**yhgF Protein YhgF, Escherichia coli [P46837]**

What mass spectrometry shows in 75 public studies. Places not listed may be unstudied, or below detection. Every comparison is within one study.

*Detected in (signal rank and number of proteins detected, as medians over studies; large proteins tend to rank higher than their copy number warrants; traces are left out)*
* cultured cells (Escherichia coli with Escherichia virus T7); #220 of 2700 (1 study)
* cultured cells; #460 of 1700 (63 studies, middle half 320 to 640)
* cultured cells (Escherichia coli with Piromyces finnis); #460 of 1600 (1 study)
* cultured cells (Escherichia coli with Eggerthella lenta); #470 of 1300 (1 study)
* cultured cells (Escherichia coli with Escherichia phage hildybeyeler); #1000 of 2400 (1 study)
* biofilm; #1000 of 2100 (2 studies, 740 to 1300)
* SNU-C5 cells (Homo sapiens with Escherichia coli); #5900 of 9100 (1 study)

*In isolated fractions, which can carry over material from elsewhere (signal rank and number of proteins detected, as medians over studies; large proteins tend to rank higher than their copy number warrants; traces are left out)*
* cultured cells, OOPS interphase; #22 of 1100 (1 study)
* cultured cells, membrane vesicles; #140 of 1500 (1 study)
* cultured cells, membrane vesicles, gradient fraction 8; #160 of 2000 (1 study)
* cultured cells, membrane vesicles, gradient fraction 2; #110 of 760 (1 study)
* cultured cells, membrane vesicles, gradient fraction 10; #140 of 1100 (1 study)
* cultured cells, membrane vesicles, gradient fraction 11; #210 of 1900 (1 study)
* cultured cells, membrane vesicles, gradient fraction 7; #220 of 2000 (1 study)
* cultured cells, membranes; #240 of 2000 (1 study)
* cultured cells, membrane vesicles, gradient fraction 6; #270 of 2000 (1 study)
* cultured cells, ribosomes; #160 of 660 (1 study)
* cultured cells, membrane vesicles, gradient fraction 3; #290 of 1600 (1 study)
* cultured cells, membrane vesicles, gradient fraction 5; #350 of 2000 (1 study)
* cultured cells, membrane vesicles, gradient fraction 4; #410 of 2000 (1 study)
* culture medium (Escherichia phage lambda with Escherichia coli); #370 of 1500 (1 study)
* cultured cells, soluble high molecular weight fraction; #450 of 1800 (1 study)
* cultured cells, protein aggregates; #530 of 2400 (1 study)
* cultured cells, soluble fraction; #500 of 2100 (1 study)

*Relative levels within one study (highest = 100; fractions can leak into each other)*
* fractions of cultured cells: membrane vesicles, gradient fraction 8 100, membrane vesicles, gradient fraction 2 98, membrane vesicles 97, membrane vesicles, gradient fraction 10 81, down to membrane vesicles, gradient fraction 4 54
* fractions of cultured cells: Tris-soluble fraction 100, Tris/Triton X-100-soluble fraction 1

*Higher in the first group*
* Escherichia coli K-12 cells growing in LB | 90 min outgrowth vs stationary phase (0 min) | 1.8-fold (n=2)
* Escherichia coli K-12 MG1655 cells grown in Gutnick minimal medium and nitrogen-starved for 24 h | hfq deletion vs wild type | 1.3-fold (n=3)
* Escherichia coli ATCC 25922 grown to early stationary phase in Mueller-Hinton broth | nitroxoline-resistant mutant M1 vs wild type | 1.5-fold (n=4)
* Escherichia coli ATCC 25922 grown to early stationary phase in Mueller-Hinton broth | nitroxoline-resistant mutant M10 vs wild type | 1.6-fold (n=4)
* Escherichia coli cells grown in M9 minimal medium | glucose plus casamino acids vs glucose only, strain LY177 | 1.8-fold (n=3)
* human SNU-C5 colorectal cancer cells | EPEC-1 infection (2 h) vs uninfected | 49-fold (n=2)
* human SNU-C5 colorectal cancer cells | EPEC-1 TirAA infection (2 h) vs uninfected | 56-fold (n=2)

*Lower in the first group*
* Escherichia coli W3110 Δrha cells carrying a rhamnose-inducible expression vector, grown in LB | periplasmic hGH production (DsbA signal peptide) vs empty vector | 1.5-fold (n=3)
* Escherichia coli W3110 Δrha cells carrying a rhamnose-inducible expression vector, grown in LB | periplasmic hGH production (PhoA signal peptide) vs empty vector | 1.6-fold (n=3)
* OOPS interphase (protein-RNA adducts) from UV-cross-linked Escherichia coli K-12 DH5α cells grown in M9LB medium | early stationary phase vs exponential phase | 1.4-fold (n=3)
* engineered formatotrophic Escherichia coli K4 strains | evolved K4Me1 vs K4e parental strain | 3.6-fold (n=3)
* engineered formatotrophic Escherichia coli K4 strains | evolved K4Me2 vs K4e parental strain | 2.5-fold (n=3)
* Escherichia coli cells grown in M9 minimal medium | strain LY177 vs strain BW25113, both in glucose | 1.6-fold (n=3)

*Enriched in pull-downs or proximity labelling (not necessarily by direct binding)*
* photoaffinity probe streptavidin pull-downs from Escherichia coli K-12 lysate | phosphohistidine analog probe pull-down vs methyl control probe pull-down | 2-fold (n=3)

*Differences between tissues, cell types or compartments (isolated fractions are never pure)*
* Escherichia coli K-12 MG1655 cells grown in LB to early stationary phase | Tris/Triton X-100-soluble fraction vs Tris-soluble fraction | 48-fold lower (n=3)